Title: Pseudomonas putida cspA-I – Major cold shock protein

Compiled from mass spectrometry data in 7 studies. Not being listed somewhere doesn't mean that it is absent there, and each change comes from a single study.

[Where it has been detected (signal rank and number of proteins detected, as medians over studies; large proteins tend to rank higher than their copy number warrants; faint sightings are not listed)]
  cultured cells	#960 of 2100 (7 studies, 660 to 1700)

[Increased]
  0.2 mM NaF vs no NaF in crcB deletion [Pseudomonas putida KT2440 cells in early exponential growth]: 1.5-fold (n=3)

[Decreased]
  L-malate added to D-alanine vs D-alanine alone [engineered Pseudomonas putida KT2440 strain grown in M9 minimal medium]: 3.6-fold (n=3)
  isoprenol vs no isoprenol [Pseudomonas putida KT2440 strain HGL0496 cultured in M9 glucose medium]: 1.6-fold (n=3)
  isoprenol vs no isoprenol [Pseudomonas putida KT2440 strain HGL0500 cultured in M9 glucose medium]: 1.6-fold (n=3)
  isoprenol vs no isoprenol [Pseudomonas putida KT2440 strain HGL0638 cultured in M9 glucose medium]: 3.9-fold (n=3)
  CRISPRi PP_0368+PP_0528+PP_0812 vs control strain [Pseudomonas putida KT2440 CRISPRi strains engineered for isoprenol production]: quantified only in control (n=3)